Title: Rps15a – 40S ribosomal protein S15a, Cricetulus griseus

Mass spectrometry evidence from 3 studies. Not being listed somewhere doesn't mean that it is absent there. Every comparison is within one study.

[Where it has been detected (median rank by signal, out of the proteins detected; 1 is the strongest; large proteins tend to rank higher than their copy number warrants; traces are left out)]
- CHO-K1 cells: rank 260 of 5000 (2 studies, 130 to 400)
- CHO-K1GS cells: rank 290 of 4700 (1 study)
- CHO cells: rank 210 of 1100 (1 study)